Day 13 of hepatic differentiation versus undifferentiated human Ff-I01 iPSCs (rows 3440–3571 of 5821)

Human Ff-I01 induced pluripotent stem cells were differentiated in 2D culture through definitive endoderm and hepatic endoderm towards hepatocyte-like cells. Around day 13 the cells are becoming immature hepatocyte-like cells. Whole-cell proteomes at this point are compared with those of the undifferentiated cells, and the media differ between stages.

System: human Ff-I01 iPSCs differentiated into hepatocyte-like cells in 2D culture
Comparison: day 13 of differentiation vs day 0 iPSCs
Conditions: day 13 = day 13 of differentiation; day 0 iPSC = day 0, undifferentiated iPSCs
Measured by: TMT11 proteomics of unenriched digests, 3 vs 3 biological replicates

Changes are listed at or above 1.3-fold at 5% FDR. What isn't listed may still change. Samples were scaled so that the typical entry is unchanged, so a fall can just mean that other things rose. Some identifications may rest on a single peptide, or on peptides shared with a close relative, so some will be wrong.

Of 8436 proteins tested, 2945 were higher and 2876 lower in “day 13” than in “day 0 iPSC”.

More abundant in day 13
{"gene": "FADS1", "description": "Acyl-CoA (8-3)-desaturase", "factor": "2.4-fold", "replicates_agreeing": "3/3"}
{"gene": "TMEM167B", "description": "Protein kish-B", "factor": "2.4-fold", "replicates_agreeing": "3/3"}
{"gene": "ECH1", "description": "Delta(3,5)-Delta(2,4)-dienoyl-CoA isomerase, mitochondrial", "factor": "2.4-fold", "replicates_agreeing": "3/3"}
{"gene": "TTC3", "description": "E3 ubiquitin-protein ligase TTC3", "factor": "2.4-fold", "replicates_agreeing": "3/3"}
{"gene": "NUP210", "description": "Nuclear pore membrane glycoprotein 210", "factor": "2.4-fold", "replicates_agreeing": "3/3"}
{"gene": "CLSTN1", "description": "Calsyntenin-1", "factor": "2.4-fold", "replicates_agreeing": "3/3"}
{"gene": "ABHD17A", "description": "Alpha/beta hydrolase domain-containing protein 17A", "factor": "2.4-fold", "replicates_agreeing": "3/3"}
{"gene": "LMAN2L", "description": "VIP36-like protein", "factor": "2.4-fold", "replicates_agreeing": "3/3"}
{"gene": "RETREG3", "description": "Reticulophagy regulator 3", "factor": "2.4-fold", "replicates_agreeing": "3/3"}
{"gene": "IGSF3", "description": "Immunoglobulin superfamily member 3", "factor": "2.4-fold", "replicates_agreeing": "3/3"}
{"gene": "KRT18", "description": "Keratin, type I cytoskeletal 18", "factor": "2.4-fold", "replicates_agreeing": "3/3"}
{"gene": "RIT1", "description": "GTP-binding protein Rit1", "factor": "2.4-fold", "replicates_agreeing": "3/3"}
{"gene": "SPCS3", "description": "Signal peptidase complex subunit 3", "factor": "2.4-fold", "replicates_agreeing": "3/3"}
{"gene": "RAB22A", "description": "Ras-related protein Rab-22A", "factor": "2.4-fold", "replicates_agreeing": "3/3"}
{"gene": "TANC1", "description": "Protein TANC1", "factor": "2.4-fold", "replicates_agreeing": "3/3"}
{"gene": "TMEM30A", "description": "Cell cycle control protein 50A", "factor": "2.4-fold", "replicates_agreeing": "3/3"}
{"gene": "TMCC1", "description": "Transmembrane and coiled-coil domains protein 1", "factor": "2.4-fold", "replicates_agreeing": "3/3"}
{"gene": "CHPF", "description": "Chondroitin sulfate synthase 2", "factor": "2.4-fold", "replicates_agreeing": "3/3"}
{"gene": "TMBIM6", "description": "Bax inhibitor 1", "factor": "2.4-fold", "replicates_agreeing": "3/3"}
{"gene": "RAB27A", "description": "Ras-related protein Rab-27A", "factor": "2.4-fold", "replicates_agreeing": "3/3"}
{"gene": "TMEM177", "description": "Transmembrane protein 177", "factor": "2.4-fold", "replicates_agreeing": "3/3"}
{"gene": "TYW1", "description": "S-adenosyl-L-methionine-dependent tRNA 4-demethylwyosine synthase TYW1", "factor": "2.4-fold", "replicates_agreeing": "3/3"}
{"gene": "TMEM70", "description": "Transmembrane protein 70, mitochondrial", "factor": "2.4-fold", "replicates_agreeing": "3/3"}
{"gene": "SEZ6L2", "description": "Seizure 6-like protein 2", "factor": "2.4-fold", "replicates_agreeing": "3/3"}
{"gene": "TPM1", "description": "Tropomyosin alpha-1 chain", "factor": "2.4-fold", "replicates_agreeing": "3/3"}
{"gene": "LMTK2", "description": "Serine/threonine-protein kinase LMTK2", "factor": "2.4-fold", "replicates_agreeing": "3/3"}
{"gene": "RPUSD4", "description": "Pseudouridylate synthase RPUSD4, mitochondrial", "factor": "2.4-fold", "replicates_agreeing": "3/3"}
{"gene": "ERP29", "description": "Endoplasmic reticulum resident protein 29", "factor": "2.4-fold", "replicates_agreeing": "3/3"}
{"gene": "NACC2", "description": "Nucleus accumbens-associated protein 2", "factor": "2.4-fold", "replicates_agreeing": "3/3"}
{"gene": "GDAP2", "description": "Ganglioside-induced differentiation-associated protein 2", "factor": "2.4-fold", "replicates_agreeing": "3/3"}
{"gene": "GNB2", "description": "Guanine nucleotide-binding protein G(I)/G(S)/G(T) subunit beta-2", "factor": "2.4-fold", "replicates_agreeing": "3/3"}
{"gene": "RAB6A", "description": "Ras-related protein Rab-6A", "factor": "2.4-fold", "replicates_agreeing": "3/3"}
{"gene": "TNFRSF10B", "description": "Tumor necrosis factor receptor superfamily member 10B", "factor": "2.4-fold", "replicates_agreeing": "3/3"}
{"gene": "TMED2", "description": "Transmembrane emp24 domain-containing protein 2", "factor": "2.4-fold", "replicates_agreeing": "3/3"}
{"gene": "INPP5A", "description": "Type I inositol 1,4,5-trisphosphate 5-phosphatase", "factor": "2.4-fold", "replicates_agreeing": "3/3"}
{"gene": "NOL3", "description": "Nucleolar protein 3", "factor": "2.3-fold", "replicates_agreeing": "3/3"}
{"gene": "DHRS13", "description": "Dehydrogenase/reductase SDR family member 13", "factor": "2.3-fold", "replicates_agreeing": "3/3"}
{"gene": "PNKD", "description": "Probable thioesterase PNKD", "factor": "2.3-fold", "replicates_agreeing": "3/3"}
{"gene": "DIPK1B", "description": "Divergent protein kinase domain 1B", "factor": "2.3-fold", "replicates_agreeing": "2/2"}
{"gene": "NT5C2", "description": "Cytosolic purine 5'-nucleotidase", "factor": "2.3-fold", "replicates_agreeing": "3/3"}
{"gene": "ERGIC3", "description": "Endoplasmic reticulum-Golgi intermediate compartment protein 3", "factor": "2.3-fold", "replicates_agreeing": "3/3"}
{"gene": "NIPSNAP1", "description": "Protein NipSnap homolog 1", "factor": "2.3-fold", "replicates_agreeing": "3/3"}
{"gene": "COA3", "description": "Cytochrome c oxidase assembly factor 3 homolog, mitochondrial", "factor": "2.3-fold", "replicates_agreeing": "3/3"}
{"gene": "ANXA4", "description": "Annexin A4", "factor": "2.3-fold", "replicates_agreeing": "3/3"}
{"gene": "NUS1", "description": "Dehydrodolichyl diphosphate synthase complex subunit NUS1", "factor": "2.3-fold", "replicates_agreeing": "3/3"}
{"gene": "RFT1", "description": "Protein RFT1 homolog", "factor": "2.3-fold", "replicates_agreeing": "3/3"}
{"gene": "VAPB", "description": "Vesicle-associated membrane protein-associated protein B/C", "factor": "2.3-fold", "replicates_agreeing": "3/3"}
{"gene": "AMOT", "description": "Angiomotin", "factor": "2.3-fold", "replicates_agreeing": "3/3"}
{"gene": "DUSP22", "description": "Dual specificity protein phosphatase 22", "factor": "2.3-fold", "replicates_agreeing": "3/3"}
{"gene": "FARP2", "description": "FERM, ARHGEF and pleckstrin domain-containing protein 2", "factor": "2.3-fold", "replicates_agreeing": "3/3"}
{"gene": "TPRG1L", "description": "Tumor protein p63-regulated gene 1-like protein", "factor": "2.3-fold", "replicates_agreeing": "3/3"}
{"gene": "MAGI3", "description": "Membrane-associated guanylate kinase, WW and PDZ domain-containing protein 3", "factor": "2.3-fold", "replicates_agreeing": "3/3"}
{"gene": "PACSIN3", "description": "Protein kinase C and casein kinase substrate in neurons protein 3", "factor": "2.3-fold", "replicates_agreeing": "3/3"}
{"gene": "COG1", "description": "Conserved oligomeric Golgi complex subunit 1", "factor": "2.3-fold", "replicates_agreeing": "3/3"}
{"gene": "TOMM7", "description": "Mitochondrial import receptor subunit TOM7 homolog", "factor": "2.3-fold", "replicates_agreeing": "3/3"}
{"gene": "ZNF174", "description": "Zinc finger protein 174", "factor": "2.3-fold", "replicates_agreeing": "3/3"}
{"gene": "ATAD1", "description": "Outer mitochondrial transmembrane helix translocase", "factor": "2.3-fold", "replicates_agreeing": "3/3"}
{"gene": "CDK5RAP3", "description": "CDK5 regulatory subunit-associated protein 3", "factor": "2.3-fold", "replicates_agreeing": "3/3"}
{"gene": "EPB41L1", "description": "Band 4.1-like protein 1", "factor": "2.3-fold", "replicates_agreeing": "3/3"}
{"gene": "GBF1", "description": "Golgi-specific brefeldin A-resistance guanine nucleotide exchange factor 1", "factor": "2.3-fold", "replicates_agreeing": "3/3"}
{"gene": "SLC38A7", "description": "Sodium-coupled neutral amino acid transporter 7", "factor": "2.3-fold", "replicates_agreeing": "3/3"}
{"gene": "SLC25A11", "description": "Mitochondrial 2-oxoglutarate/malate carrier protein", "factor": "2.3-fold", "replicates_agreeing": "3/3"}
{"gene": "ATP5J2-PTCD1", "description": "Pentatricopeptide repeat-containing protein 1, mitochondrial", "factor": "2.3-fold", "replicates_agreeing": "3/3"}
{"gene": "NDEL1", "description": "Nuclear distribution protein nudE-like 1", "factor": "2.3-fold", "replicates_agreeing": "3/3"}
{"gene": "SNX4", "description": "Sorting nexin-4", "factor": "2.3-fold", "replicates_agreeing": "3/3"}
{"gene": "SPART", "description": "Spartin", "factor": "2.3-fold", "replicates_agreeing": "3/3"}

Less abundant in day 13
{"symbol": "GNE", "protein_name": "Bifunctional UDP-N-acetylglucosamine 2-epimerase/N-acetylmannosamine kinase", "factor": "1.9-fold", "replicates_agreeing": "3/3"}
{"symbol": "FLYWCH2", "protein_name": "FLYWCH family member 2", "factor": "1.9-fold", "replicates_agreeing": "3/3"}
{"symbol": "RABEPK", "protein_name": "Rab9 effector protein with kelch motifs", "factor": "1.9-fold", "replicates_agreeing": "3/3"}
{"symbol": "PGK1", "protein_name": "Phosphoglycerate kinase 1", "factor": "1.9-fold", "replicates_agreeing": "3/3"}
{"symbol": "PSMF1", "protein_name": "Proteasome inhibitor PI31 subunit", "factor": "1.9-fold", "replicates_agreeing": "3/3"}
{"symbol": "ZNF106", "protein_name": "Zinc finger protein 106", "factor": "1.9-fold", "replicates_agreeing": "3/3"}
{"symbol": "ELP3", "protein_name": "Elongator complex protein 3", "factor": "1.9-fold", "replicates_agreeing": "3/3"}
{"symbol": "AP4B1", "protein_name": "AP-4 complex subunit beta-1", "factor": "1.9-fold", "replicates_agreeing": "3/3"}
{"symbol": "BYSL", "protein_name": "Bystin", "factor": "1.9-fold", "replicates_agreeing": "3/3"}
{"symbol": "GPCPD1", "protein_name": "Glycerophosphocholine phosphodiesterase GPCPD1", "factor": "1.9-fold", "replicates_agreeing": "3/3"}
{"symbol": "PHF23", "protein_name": "PHD finger protein 23", "factor": "1.9-fold", "replicates_agreeing": "3/3"}
{"symbol": "GATAD2B", "protein_name": "Transcriptional repressor p66-beta", "factor": "1.9-fold", "replicates_agreeing": "3/3"}
{"symbol": "ACTL6A", "protein_name": "Actin-like protein 6A", "factor": "1.9-fold", "replicates_agreeing": "3/3"}
{"symbol": "WDR1", "protein_name": "WD repeat-containing protein 1", "factor": "1.9-fold", "replicates_agreeing": "3/3"}
{"symbol": "ING4", "protein_name": "Inhibitor of growth protein 4", "factor": "1.9-fold", "replicates_agreeing": "3/3"}
{"symbol": "TNPO2", "protein_name": "Transportin-2", "factor": "1.9-fold", "replicates_agreeing": "3/3"}
{"symbol": "BRMS1", "protein_name": "Breast cancer metastasis-suppressor 1", "factor": "1.9-fold", "replicates_agreeing": "3/3"}
{"symbol": "OGA", "protein_name": "Protein O-GlcNAcase", "factor": "1.9-fold", "replicates_agreeing": "3/3"}
{"symbol": "KIFBP", "protein_name": "KIF-binding protein", "factor": "1.9-fold", "replicates_agreeing": "3/3"}
{"symbol": "MTREX", "protein_name": "Exosome RNA helicase MTR4", "factor": "1.9-fold", "replicates_agreeing": "3/3"}
{"symbol": "CGREF1", "protein_name": "Cell growth regulator with EF hand domain protein 1", "factor": "1.9-fold", "replicates_agreeing": "3/3"}
{"symbol": "USP9Y", "protein_name": "Ubiquitin carboxyl-terminal hydrolase 9Y", "factor": "1.9-fold", "replicates_agreeing": "2/2"}
{"symbol": "MAPK10", "protein_name": "Mitogen-activated protein kinase 10", "factor": "1.9-fold", "replicates_agreeing": "3/3"}
{"symbol": "GDAP1", "protein_name": "Ganglioside-induced differentiation-associated protein 1", "factor": "1.9-fold", "replicates_agreeing": "3/3"}
{"symbol": "UNC119B", "protein_name": "Protein unc-119 homolog B", "factor": "1.9-fold", "replicates_agreeing": "3/3"}
{"symbol": "SH3PXD2B", "protein_name": "SH3 and PX domain-containing protein 2B", "factor": "1.9-fold", "replicates_agreeing": "3/3"}
{"symbol": "SEPSECS", "protein_name": "O-phosphoseryl-tRNA(Sec) selenium transferase", "factor": "1.9-fold", "replicates_agreeing": "3/3"}
{"symbol": "LSM14A", "protein_name": "Protein LSM14 homolog A", "factor": "1.9-fold", "replicates_agreeing": "3/3"}
{"symbol": "COPS7B", "protein_name": "COP9 signalosome complex subunit 7b", "factor": "1.9-fold", "replicates_agreeing": "3/3"}
{"symbol": "PUS3", "protein_name": "tRNA pseudouridine(38/39) synthase", "factor": "1.9-fold", "replicates_agreeing": "3/3"}
{"symbol": "TAF8", "protein_name": "Transcription initiation factor TFIID subunit 8", "factor": "1.9-fold", "replicates_agreeing": "3/3"}
{"symbol": "PPIL4", "protein_name": "Peptidyl-prolyl cis-trans isomerase-like 4", "factor": "1.9-fold", "replicates_agreeing": "3/3"}
{"symbol": "FCF1", "protein_name": "rRNA-processing protein FCF1 homolog", "factor": "1.9-fold", "replicates_agreeing": "3/3"}
{"symbol": "TPRKB", "protein_name": "EKC/KEOPS complex subunit TPRKB", "factor": "1.9-fold", "replicates_agreeing": "3/3"}
{"symbol": "PKN1", "protein_name": "Serine/threonine-protein kinase N1", "factor": "1.9-fold", "replicates_agreeing": "3/3"}
{"symbol": "APEH", "protein_name": "Acylamino-acid-releasing enzyme", "factor": "1.9-fold", "replicates_agreeing": "3/3"}
{"symbol": "ANKZF1", "protein_name": "tRNA endonuclease ANKZF1", "factor": "1.9-fold", "replicates_agreeing": "3/3"}
{"symbol": "STK24", "protein_name": "Serine/threonine-protein kinase 24", "factor": "1.9-fold", "replicates_agreeing": "3/3"}
{"symbol": "UNK", "protein_name": "RING finger protein unkempt homolog", "factor": "1.9-fold", "replicates_agreeing": "3/3"}
{"symbol": "CIZ1", "protein_name": "Cip1-interacting zinc finger protein", "factor": "1.9-fold", "replicates_agreeing": "3/3"}
{"symbol": "CLASP2", "protein_name": "CLIP-associating protein 2", "factor": "1.9-fold", "replicates_agreeing": "3/3"}
{"symbol": "DHX57", "protein_name": "Putative ATP-dependent RNA helicase DHX57", "factor": "1.9-fold", "replicates_agreeing": "3/3"}
{"symbol": "SUGP1", "protein_name": "SURP and G-patch domain-containing protein 1", "factor": "1.9-fold", "replicates_agreeing": "3/3"}
{"symbol": "FUBP1", "protein_name": "Far upstream element-binding protein 1", "factor": "1.9-fold", "replicates_agreeing": "3/3"}
{"symbol": "DUSP23", "protein_name": "Dual specificity protein phosphatase 23", "factor": "1.9-fold", "replicates_agreeing": "3/3"}
{"symbol": "IGF2BP3", "protein_name": "Insulin-like growth factor 2 mRNA-binding protein 3", "factor": "1.9-fold", "replicates_agreeing": "3/3"}
{"symbol": "ZNF787", "protein_name": "Zinc finger protein 787", "factor": "1.9-fold", "replicates_agreeing": "3/3"}
{"symbol": "EXOSC5", "protein_name": "Exosome complex component RRP46", "factor": "1.9-fold", "replicates_agreeing": "3/3"}
{"symbol": "NUP43", "protein_name": "Nucleoporin Nup43", "factor": "1.9-fold", "replicates_agreeing": "3/3"}
{"symbol": "TPI1", "protein_name": "Triosephosphate isomerase", "factor": "1.9-fold", "replicates_agreeing": "3/3"}
{"symbol": "ZNF185", "protein_name": "Zinc finger protein 185", "factor": "1.9-fold", "replicates_agreeing": "3/3"}
{"symbol": "GPKOW", "protein_name": "G-patch domain and KOW motifs-containing protein", "factor": "1.9-fold", "replicates_agreeing": "3/3"}
{"symbol": "LGALSL", "protein_name": "Galectin-related protein", "factor": "1.9-fold", "replicates_agreeing": "3/3"}
{"symbol": "STEEP1", "protein_name": "STING ER exit protein", "factor": "1.9-fold", "replicates_agreeing": "3/3"}
{"symbol": "PLAA", "protein_name": "Phospholipase A-2-activating protein", "factor": "1.9-fold", "replicates_agreeing": "3/3"}
{"symbol": "HEATR6", "protein_name": "HEAT repeat-containing protein 6", "factor": "1.9-fold", "replicates_agreeing": "3/3"}
{"symbol": "SBNO1", "protein_name": "Protein strawberry notch homolog 1", "factor": "1.9-fold", "replicates_agreeing": "3/3"}
{"symbol": "HCFC1", "protein_name": "Host cell factor 1", "factor": "1.9-fold", "replicates_agreeing": "3/3"}
{"symbol": "UNG", "protein_name": "Uracil-DNA glycosylase", "factor": "1.9-fold", "replicates_agreeing": "3/3"}
{"symbol": "GCOM2", "protein_name": "Putative GRINL1B complex locus protein 2", "factor": "1.9-fold", "replicates_agreeing": "3/3"}
{"symbol": "MTA3", "protein_name": "Metastasis-associated protein MTA3", "factor": "1.9-fold", "replicates_agreeing": "3/3"}
{"symbol": "PSMD11", "protein_name": "26S proteasome non-ATPase regulatory subunit 11", "factor": "1.9-fold", "replicates_agreeing": "3/3"}
{"symbol": "THYN1", "protein_name": "Thymocyte nuclear protein 1", "factor": "1.9-fold", "replicates_agreeing": "3/3"}
{"symbol": "C12orf57", "protein_name": "Protein C10", "factor": "1.9-fold", "replicates_agreeing": "3/3"}
{"symbol": "WAPL", "protein_name": "Wings apart-like protein homolog", "factor": "1.9-fold", "replicates_agreeing": "3/3"}
{"symbol": "R3HDM2", "protein_name": "R3H domain-containing protein 2", "factor": "1.9-fold", "replicates_agreeing": "3/3"}